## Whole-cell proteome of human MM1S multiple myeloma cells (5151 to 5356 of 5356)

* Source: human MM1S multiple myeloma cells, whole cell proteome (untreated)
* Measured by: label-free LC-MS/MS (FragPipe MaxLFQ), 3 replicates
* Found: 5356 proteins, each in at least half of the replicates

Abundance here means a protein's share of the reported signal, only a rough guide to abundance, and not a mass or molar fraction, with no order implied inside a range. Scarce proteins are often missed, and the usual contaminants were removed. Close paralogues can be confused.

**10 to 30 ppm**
{"gene": "ABCC4", "protein": "ATP-binding cassette sub-family C member 4"}
{"gene": "ANKRD10", "protein": "Ankyrin repeat domain-containing protein 10"}
{"gene": "ARHGAP6", "protein": "Rho GTPase-activating protein 6"}
{"gene": "ATE1", "protein": "Arginyl-tRNA--protein transferase 1"}
{"gene": "ATF7IP", "protein": "Activating transcription factor 7-interacting protein 1"}
{"gene": "AURKA", "protein": "Aurora kinase A"}
{"gene": "BRAP", "protein": "BRCA1-associated protein"}
{"gene": "CCDC59", "protein": "Thyroid transcription factor 1-associated protein 26"}
{"gene": "CCNB2", "protein": "G2/mitotic-specific cyclin-B2"}
{"gene": "CIZ1", "protein": "Cip1-interacting zinc finger protein"}
{"gene": "COQ6", "protein": "Ubiquinone biosynthesis monooxygenase COQ6, mitochondrial"}
{"gene": "CTNNAL1", "protein": "Alpha-catulin"}
{"gene": "DENND6A", "protein": "Protein DENND6A"}
{"gene": "DGAT1", "protein": "Diacylglycerol O-acyltransferase 1"}
{"gene": "DNAJB9", "protein": "DnaJ homolog subfamily B member 9"}
{"gene": "EOGT", "protein": "EGF domain-specific O-linked N-acetylglucosamine transferase"}
{"gene": "EVI5L", "protein": "EVI5-like protein"}
{"gene": "FAM234A", "protein": "Protein FAM234A"}
{"gene": "FARP1", "protein": "FERM, ARHGEF and pleckstrin domain-containing protein 1"}
{"gene": "FYTTD1", "protein": "UAP56-interacting factor"}
{"gene": "GLT8D1", "protein": "Glycosyltransferase 8 domain-containing protein 1"}
{"gene": "GPATCH1", "protein": "G patch domain-containing protein 1"}
{"gene": "GTF2H2", "protein": "General transcription factor IIH subunit 2"}
{"gene": "HAUS5", "protein": "HAUS augmin-like complex subunit 5"}
{"gene": "JAK3", "protein": "Tyrosine-protein kinase JAK3"}
{"gene": "LPP", "protein": "Lipoma-preferred partner"}
{"gene": "LUC7L", "protein": "Putative RNA-binding protein Luc7-like 1"}
{"gene": "MGA", "protein": "MAX gene-associated protein"}
{"gene": "NBEAL1", "protein": "Neurobeachin-like protein 1"}
{"gene": "NIPA2", "protein": "Magnesium transporter NIPA2"}
{"gene": "PAGR1", "protein": "PAXIP1-associated glutamate-rich protein 1"}
{"gene": "PAK4", "protein": "Serine/threonine-protein kinase PAK 4"}
{"gene": "PNPLA2", "protein": "Patatin-like phospholipase domain-containing protein 2"}
{"gene": "POLG2", "protein": "DNA polymerase subunit gamma-2"}
{"gene": "PPM1L", "protein": "Protein phosphatase 1L"}
{"gene": "RANBP10", "protein": "Ran-binding protein 10"}
{"gene": "RBM19", "protein": "Probable RNA-binding protein 19"}
{"gene": "RBM4B", "protein": "RNA-binding protein 4B"}
{"gene": "SGK3", "protein": "Serine/threonine-protein kinase Sgk3"}
{"gene": "SH2D3C", "protein": "SH2 domain-containing protein 3C"}
{"gene": "SIN3B", "protein": "Paired amphipathic helix protein Sin3b"}
{"gene": "STARD7", "protein": "StAR-related lipid transfer protein 7, mitochondrial"}
{"gene": "SZT2", "protein": "KICSTOR complex protein SZT2"}
{"gene": "TBC1D2B", "protein": "TBC1 domain family member 2B"}
{"gene": "TENT4B", "protein": "Terminal nucleotidyltransferase 4B"}
{"gene": "THAP12", "protein": "52 kDa repressor of the inhibitor of the protein kinase"}
{"gene": "TPPP", "protein": "Tubulin polymerization-promoting protein"}
{"gene": "TRIOBP", "protein": "TRIO and F-actin-binding protein"}
{"gene": "TRMT10A", "protein": "tRNA methyltransferase 10 homolog A"}
{"gene": "TUT1", "protein": "Speckle targeted PIP5K1A-regulated poly(A) polymerase"}
{"gene": "VWA5A", "protein": "von Willebrand factor A domain-containing protein 5A"}
{"gene": "ZNF330", "protein": "Zinc finger protein 330"}

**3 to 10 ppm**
{"gene": "ADCK5", "description": "Uncharacterized aarF domain-containing protein kinase 5"}
{"gene": "AKT3", "description": "RAC-gamma serine/threonine-protein kinase"}
{"gene": "ANKRD52", "description": "Serine/threonine-protein phosphatase 6 regulatory ankyrin repeat subunit C"}
{"gene": "AP3M2", "description": "AP-3 complex subunit mu-2"}
{"gene": "APAF1", "description": "Apoptotic protease-activating factor 1"}
{"gene": "ARB2A", "description": "Cotranscriptional regulator ARB2A"}
{"gene": "ARHGAP26", "description": "Rho GTPase-activating protein 26"}
{"gene": "ARHGAP35", "description": "Rho GTPase-activating protein 35"}
{"gene": "ASNSD1", "description": "Asparagine synthetase domain-containing protein 1"}
{"gene": "ASPM", "description": "Abnormal spindle-like microcephaly-associated protein"}
{"gene": "ATP11A", "description": "Phospholipid-transporting ATPase IH"}
{"gene": "ATP8B2", "description": "Phospholipid-transporting ATPase ID"}
{"gene": "ATXN1", "description": "Ataxin-1"}
{"gene": "BAG4", "description": "BAG family molecular chaperone regulator 4"}
{"gene": "BLM", "description": "RecQ-like DNA helicase BLM"}
{"gene": "BOLA1", "description": "BolA-like protein 1"}
{"gene": "CAMSAP2", "description": "Calmodulin-regulated spectrin-associated protein 2"}
{"gene": "CASP9", "description": "Caspase-9"}
{"gene": "CCDC102A", "description": "Coiled-coil domain-containing protein 102A"}
{"gene": "CCDC186", "description": "Coiled-coil domain-containing protein 186"}
{"gene": "CCPG1", "description": "Cell cycle progression protein 1"}
{"gene": "CHML", "description": "Rab proteins geranylgeranyltransferase component A 2"}
{"gene": "CKMT1A", "description": "Creatine kinase U-type, mitochondrial"}
{"gene": "CPS1", "description": "Carbamoyl-phosphate synthase [ammonia], mitochondrial"}
{"gene": "CRBN", "description": "Protein cereblon"}
{"gene": "CSNK1G1", "description": "Casein kinase I isoform gamma-1"}
{"gene": "DDX55", "description": "ATP-dependent RNA helicase DDX55"}
{"gene": "DGCR8", "description": "Microprocessor complex subunit DGCR8"}
{"gene": "DHCR24", "description": "Delta(24)-sterol reductase"}
{"gene": "DOP1A", "description": "Protein DOP1A"}
{"gene": "DOP1B", "description": "Protein DOP1B"}
{"gene": "DVL2", "description": "Segment polarity protein dishevelled homolog DVL-2"}
{"gene": "ECT2", "description": "Protein ECT2"}
{"gene": "EEF1AKMT2", "description": "EEF1A lysine methyltransferase 2"}
{"gene": "ENOSF1", "description": "Mitochondrial enolase superfamily member 1"}
{"gene": "FABP6", "description": "Gastrotropin"}
{"gene": "FAT1", "description": "Protocadherin Fat 1"}
{"gene": "FBXL18", "description": "F-box/LRR-repeat protein 18"}
{"gene": "FBXL6", "description": "F-box/LRR-repeat protein 6"}
{"gene": "FLYWCH2", "description": "FLYWCH family member 2"}
{"gene": "FOXK2", "description": "Forkhead box protein K2"}
{"gene": "GLMP", "description": "Glycosylated lysosomal membrane protein"}
{"gene": "GMPR2", "description": "GMP reductase 2"}
{"gene": "GOLGA5", "description": "Golgin subfamily A member 5"}
{"gene": "GTSE1", "description": "G2 and S phase-expressed protein 1"}
{"gene": "HASPIN", "description": "Serine/threonine-protein kinase haspin"}
{"gene": "HAUS1", "description": "HAUS augmin-like complex subunit 1"}
{"gene": "HDAC5", "description": "Histone deacetylase 5"}
{"gene": "HYCC2", "description": "Hyccin 2"}
{"gene": "IFT20", "description": "Intraflagellar transport protein 20 homolog"}
{"gene": "IKBIP", "description": "Inhibitor of nuclear factor kappa-B kinase-interacting protein"}
{"gene": "KAT5", "description": "Histone acetyltransferase KAT5"}
{"gene": "KDM4A", "description": "Lysine-specific demethylase 4A"}
{"gene": "LIG4", "description": "DNA ligase 4"}
{"gene": "LIN9", "description": "Protein lin-9 homolog"}
{"gene": "LMTK2", "description": "Serine/threonine-protein kinase LMTK2"}
{"gene": "LRCH1", "description": "Leucine-rich repeat and calponin homology domain-containing protein 1"}
{"gene": "LRIF1", "description": "Ligand-dependent nuclear receptor-interacting factor 1"}
{"gene": "LRRK1", "description": "Leucine-rich repeat serine/threonine-protein kinase 1"}
{"gene": "LUZP1", "description": "Leucine zipper protein 1"}
{"gene": "MAGED1", "description": "Melanoma-associated antigen D1"}
{"gene": "MAN2C1", "description": "Alpha-mannosidase 2C1"}
{"gene": "MCUR1", "description": "Mitochondrial calcium uniporter regulator 1"}
{"gene": "MEAK7", "description": "MTOR-associated protein MEAK7"}
{"gene": "MED27", "description": "Mediator of RNA polymerase II transcription subunit 27"}
{"gene": "MIB1", "description": "E3 ubiquitin-protein ligase MIB1"}
{"gene": "MINDY1", "description": "Ubiquitin carboxyl-terminal hydrolase MINDY-1"}
{"gene": "MLKL", "description": "Mixed lineage kinase domain-like protein"}
{"gene": "MLLT1", "description": "Protein ENL"}
{"gene": "MRTFB", "description": "Myocardin-related transcription factor B"}
{"gene": "MYO1B", "description": "Unconventional myosin-Ib"}
{"gene": "NARF", "description": "Nuclear prelamin A recognition factor"}
{"gene": "NLRP1", "description": "NACHT, LRR and PYD domains-containing protein 1"}
{"gene": "NOTCH2", "description": "Neurogenic locus notch homolog protein 2"}
{"gene": "NPRL3", "description": "GATOR1 complex protein NPRL3"}
{"gene": "NR2C2", "description": "Nuclear receptor subfamily 2 group C member 2"}
{"gene": "NRBF2", "description": "Nuclear receptor-binding factor 2"}
{"gene": "NSUN6", "description": "tRNA (cytosine(72)-C(5))-methyltransferase NSUN6"}
{"gene": "NT5DC2", "description": "5'-nucleotidase domain-containing protein 2"}
{"gene": "ORC1", "description": "Origin recognition complex subunit 1"}
{"gene": "PAPOLG", "description": "Poly(A) polymerase gamma"}
{"gene": "PARVG", "description": "Gamma-parvin"}
{"gene": "PBX2", "description": "Pre-B-cell leukemia transcription factor 2"}
{"gene": "PCGF6", "description": "Polycomb group RING finger protein 6"}
{"gene": "PCLAF", "description": "PCNA-associated factor"}
{"gene": "PCMTD1", "description": "Protein-L-isoaspartate O-methyltransferase domain-containing protein 1"}
{"gene": "PDP2", "description": "[Pyruvate dehydrogenase [acetyl-transferring]]-phosphatase 2, mitochondrial"}
{"gene": "PHRF1", "description": "PHD and RING finger domain-containing protein 1"}
{"gene": "PJA2", "description": "E3 ubiquitin-protein ligase Praja-2"}
{"gene": "PLOD2", "description": "Procollagen-lysine,2-oxoglutarate 5-dioxygenase 2"}
{"gene": "PMS1", "description": "PMS1 protein homolog 1"}
{"gene": "POFUT2", "description": "GDP-fucose protein O-fucosyltransferase 2"}
{"gene": "PPHLN1", "description": "Periphilin-1"}
{"gene": "PRKRIP1", "description": "PRKR-interacting protein 1"}
{"gene": "PUS7L", "description": "Pseudouridylate synthase PUS7L"}
{"gene": "RAB12", "description": "Ras-related protein Rab-12"}
{"gene": "RAD54L2", "description": "Helicase ARIP4"}
{"gene": "RANBP6", "description": "Ran-binding protein 6"}
{"gene": "RAPGEF1", "description": "Rap guanine nucleotide exchange factor 1"}
{"gene": "RAPGEF2", "description": "Rap guanine nucleotide exchange factor 2"}
{"gene": "RASGRP3", "description": "Ras guanyl-releasing protein 3"}
{"gene": "RBCK1", "description": "RanBP-type and C3HC4-type zinc finger-containing protein 1"}
{"gene": "RBX1", "description": "E3 ubiquitin-protein ligase RBX1"}
{"gene": "RC3H1", "description": "Roquin-1"}
{"gene": "RCCD1", "description": "RCC1 domain-containing protein 1"}
{"gene": "RECQL4", "description": "ATP-dependent DNA helicase Q4"}
{"gene": "RNF168", "description": "E3 ubiquitin-protein ligase RNF168"}
{"gene": "RNF169", "description": "E3 ubiquitin-protein ligase RNF169"}
{"gene": "RPAP2", "description": "Putative RNA polymerase II subunit B1 CTD phosphatase RPAP2"}
{"gene": "RTL8C", "description": "Retrotransposon Gag-like protein 8C"}
{"gene": "RTTN", "description": "Rotatin"}
{"gene": "SBNO1", "description": "Protein strawberry notch homolog 1"}
{"gene": "SENP7", "description": "Sentrin-specific protease 7"}
{"gene": "SEPTIN8", "description": "Septin-8"}
{"gene": "SFSWAP", "description": "Splicing factor, suppressor of white-apricot homolog"}
{"gene": "SLAIN1", "description": "SLAIN motif-containing protein 1"}
{"gene": "SLC25A51", "description": "Mitochondrial nicotinamide adenine dinucleotide transporter SLC25A51"}
{"gene": "SMG5", "description": "Nonsense-mediated mRNA decay factor SMG5"}
{"gene": "SP140", "description": "Nuclear body protein SP140"}
{"gene": "SPRYD7", "description": "SPRY domain-containing protein 7"}
{"gene": "SS18", "description": "Protein SSXT"}
{"gene": "SULF1", "description": "Extracellular sulfatase Sulf-1"}
{"gene": "SULF2", "description": "Extracellular sulfatase Sulf-2"}
{"gene": "SUPT7L", "description": "STAGA complex 65 subunit gamma"}
{"gene": "SYNJ1", "description": "Synaptojanin-1"}
{"gene": "TADA2B", "description": "Transcriptional adapter 2-beta"}
{"gene": "TAOK1", "description": "Serine/threonine-protein kinase TAO1"}
{"gene": "TEC", "description": "Tyrosine-protein kinase Tec"}
{"gene": "TESC", "description": "Calcineurin B homologous protein 3"}
{"gene": "TIMM10B", "description": "Mitochondrial import inner membrane translocase subunit Tim10 B"}
{"gene": "TMEM160", "description": "Transmembrane protein 160"}
{"gene": "TOP3B", "description": "DNA topoisomerase 3-beta-1"}
{"gene": "TP53BP2", "description": "Apoptosis-stimulating of p53 protein 2"}
{"gene": "TRIT1", "description": "tRNA dimethylallyltransferase"}
{"gene": "TRMT2B", "description": "tRNA (uracil-5-)-methyltransferase homolog B"}
{"gene": "TTL", "description": "Tubulin--tyrosine ligase"}
{"gene": "TYW1", "description": "S-adenosyl-L-methionine-dependent tRNA 4-demethylwyosine synthase TYW1"}
{"gene": "UMAD1", "description": "UBAP1-MVB12-associated (UMA)-domain containing protein 1"}
{"gene": "UPRT", "description": "Uracil phosphoribosyltransferase homolog"}
{"gene": "URGCP", "description": "Up-regulator of cell proliferation"}
{"gene": "USP38", "description": "Ubiquitin carboxyl-terminal hydrolase 38"}
{"gene": "VMA22", "description": "Vacuolar ATPase assembly protein VMA22"}
{"gene": "WASF1", "description": "Actin-binding protein WASF1"}
{"gene": "WDR13", "description": "WD repeat-containing protein 13"}
{"gene": "WDR59", "description": "GATOR2 complex protein WDR59"}
{"gene": "WDSUB1", "description": "WD repeat, SAM and U-box domain-containing protein 1"}
{"gene": "XXYLT1", "description": "Xyloside xylosyltransferase 1"}
{"gene": "ZC3H12A", "description": "Endoribonuclease ZC3H12A"}
{"gene": "ZDHHC17", "description": "Palmitoyltransferase ZDHHC17"}
{"gene": "ZFP36L2", "description": "mRNA decay activator protein ZFP36L2"}
{"gene": "ZFYVE16", "description": "Zinc finger FYVE domain-containing protein 16"}
{"gene": "ZMYM4", "description": "Zinc finger MYM-type protein 4"}
{"gene": "ZNF574", "description": "Zinc finger protein 574"}
{"gene": "ZNF787", "description": "Zinc finger protein 787"}